Sus scrofa C7H6orf132 Chromosome 7 C6orf132 homolog

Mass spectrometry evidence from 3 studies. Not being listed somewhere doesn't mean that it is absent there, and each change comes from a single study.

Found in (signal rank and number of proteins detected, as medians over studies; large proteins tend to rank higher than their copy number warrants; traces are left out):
• anterior pituitary cells  no. 560 of 6400 (1 study)
• IPEC-J2 cells  no. 1200 of 2000 (1 study)

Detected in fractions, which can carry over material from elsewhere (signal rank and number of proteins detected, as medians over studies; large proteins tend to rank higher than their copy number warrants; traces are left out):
• gastric parietal cells, tubulovesicles  no. 460 of 2400 (1 study)
• gastric parietal cells, stimulation-associated vesicles  no. 670 of 2400 (1 study)